EFCAB7, EF-hand calcium-binding domain-containing protein 7 in Homo sapiens

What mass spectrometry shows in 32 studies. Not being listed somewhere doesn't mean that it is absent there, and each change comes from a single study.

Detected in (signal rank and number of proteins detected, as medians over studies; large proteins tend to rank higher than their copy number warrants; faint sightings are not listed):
- bronchoalveolar lavage fluid [#1700 of 4600 (1 study)]
- nasal epithelium ALI culture [#2600 of 4300 (1 study)]
- nasal epithelium ALI culture (Homo sapiens with Severe acute respiratory syndrome coronavirus 2) [#2800 of 4300 (1 study)]
- mammary xenograft tumor (Homo sapiens with Mus musculus) [#4800 of 8300 (1 study)]
- HEK293T cells [#4500 of 7000 (1 study)]
- NCI-H660 cells [#5300 of 9500 (1 study)]
- HEK293 cells [#5700 of 10000 (2 studies, 4100 to 7300)]
- renal proximal tubular epithelial cells [#5100 of 7500 (1 study)]
- renal proximal tubular epithelial cells (Homo sapiens with BK polyomavirus) [#5100 of 7500 (1 study)]
- iPSC-derived neural cells [#5400 of 8300 (1 study)]
- iPSC-derived dopaminergic neurons [#5900 of 8800 (1 study)]
- SK-MEL-28 cells [#7000 of 11000 (1 study)]
- LS180 cells [#7400 of 11000 (1 study)]

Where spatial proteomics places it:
- nucleus (UniProt gives cell projection and cilium membrane) [NCI-H1975 cells]
- nucleus/chromatin (UniProt gives cell projection and cilium membrane) [U2OS cells]
- ribosome (UniProt gives cell projection and cilium membrane) [iNeurons]

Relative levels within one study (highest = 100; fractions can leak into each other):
- central nervous system cancer cell lines 100, thyroid cancer cells 96, ovary cancer cell lines 89, stomach cancer cell lines 82, down to prostate cancer cell lines 21
- HCC1419 cells 100, MDA-MB-157 cells 86, T47D cells 80, BT-20 cells 57, down to SUM149PT cells 51
- ALL-PO cells 100, A3 cells 86, MOLT-14 cells 80, Jurkat cells 72, down to KARPAS-45 cells 27

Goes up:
- 10-week cortical organoids differentiated from human induced pluripotent stem cells vs human induced pluripotent stem cells (UCLiOO017-A-1 line); cortical organoids (IDMA medium) vs undifferentiated iPSCs: quantified only in IDMA organoid (n=3)
- embryoid bodies differentiated from human H9 embryonic stem cells vs human H9 embryonic stem cells; embryoid body differentiation vs undifferentiated stem cells: 1.5x (n=3)
- embryoid bodies differentiated from human HS980 embryonic stem cells vs human HS980 embryonic stem cells; embryoid body differentiation vs undifferentiated stem cells: 2.4x (n=3)
- H9 human embryonic stem cells differentiating into induced neurons by NGN2 induction; day 2 vs day 0 of neuronal differentiation: 1.4x (n=2)
- H9 human embryonic stem cells differentiating into induced neurons by NGN2 induction; day 4 vs day 0 of neuronal differentiation: 1.9x (n=2)
- H9 human embryonic stem cells differentiating into induced neurons by NGN2 induction; day 6 vs day 0 of neuronal differentiation: 2.2x (n=2)
- H9 human embryonic stem cells differentiating into induced neurons by NGN2 induction; day 8 vs day 0 of neuronal differentiation: 2x (n=2); this study has 2 more such comparisons
- human iPSC-derived cells carrying doxycycline-inducible NGN2, cultured feeder-free; day 7 of neuronal induction vs undifferentiated iPSCs: quantified only in Day 7 neurons (n=3)
- human iPSC-derived cells carrying doxycycline-inducible NGN2, cultured feeder-free; day 14 of neuronal induction vs undifferentiated iPSCs: quantified only in Day 14 neurons (n=3)
- human KOLF2.1J iPSCs differentiated into neurons in culture; day 10 of neuronal differentiation vs undifferentiated iPSCs: 4x (n=5)
- human KOLF2.1J iPSCs differentiated into neurons in culture; day 14 of neuronal differentiation vs undifferentiated iPSCs: 3.4x (n=5)
- human MDA-MB-231 breast cancer cells; palbociclib (7 days) vs DMSO, in serum-containing medium: 1.6x (n=2)
- human ReNcell neural stem cells differentiated into neurons; day 3 vs day 0 of neuronal induction, 2D culture: 1.8x (n=2)
- human ReNcell neural stem cells differentiated into neurons; day 8 vs day 0 of neuronal induction, 2D culture: 2x (n=2)
- human ReNcell neural stem cells differentiated into neurons; day 18 vs day 0 of neuronal induction, 2D culture: 1.4x (n=2)
- human ReNcell neural stem cells differentiated into neurons; day 3 vs day 0 of neuronal induction, 3D culture: 1.6x (n=2)
- human ReNcell neural stem cells differentiated into neurons; day 8 vs day 0 of neuronal induction, 3D culture: 1.6x (n=2)
- human SH-SY5Y neuroblastoma cells; differentiation for 10 days vs undifferentiated, wild type: 2x (n=3)

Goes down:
- human iPSC-derived cardiomyocytes; day 60 vs day 5 of maturation, cTnC D65A mutant: quantified only in D65A day 5 (n=3)
- human MDA-MB-231 breast cancer cells; WEHI-092 (6 h) vs DMSO: 2x (n=5)

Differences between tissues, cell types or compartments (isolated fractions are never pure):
- laser-microdissected epithelial cells from human fallopian tube lesions and high-grade serous carcinoma; FOXJ1-positive vs FOXJ1-negative epithelium: 2.2x higher (n=25)

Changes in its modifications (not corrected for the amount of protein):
- S200 phosphorylation (A8K855): human DLD-1 cells; 10% serum (10 min) vs untreated: 2.2x lower (n=4)
- S200 phosphorylation (A8K855): human MIA PaCa-2 cells; 10% serum (10 min) vs untreated: 29x lower (n=4)
- S200 and/or S206 and/or S212 phosphorylation (A8K855): human HEK293 cells; 14H SGK inhibitor vs DMSO, both with IGF1: 2x lower (n=3)
- S206 phosphorylation (A8K855): human cardiac myocytes (HCM) in culture; 10% serum (10 min) vs untreated: 2.6x lower (n=4)
- S206 phosphorylation (A8K855): human HaCaT cells; 10% serum (10 min) vs untreated: 14x lower (n=4)
- S21 phosphorylation (A8K855): human MIA PaCa-2 pancreatic cancer cells; MRTX1257 (24 h) vs DMSO: 1.8x lower (n=4)
- S21 phosphorylation (A8K855): human PANC-1 pancreatic carcinoma cells; vvDD-IL2 vaccinia virus infection vs mock: 1.4x lower (n=4)
- S21 phosphorylation (A8K855): human RPE-1 retinal pigment epithelial cells; DYRK1A(WT)-SFB overexpression vs parental: 1.4x lower (n=4)
- S21 phosphorylation (A8K855): human RPE-1 retinal pigment epithelial cells; kinase-dead DYRK1A(K188R)-SFB vs wild-type DYRK1A-SFB overexpression: 1.4x higher (n=4)
- S212 phosphorylation (A8K855): human DLD-1 cells; 10% serum (10 min) vs untreated: 2x lower (n=4)
- S212 phosphorylation (A8K855): human HaCaT cells; 10% serum (10 min) vs untreated: 2.6x lower (n=4)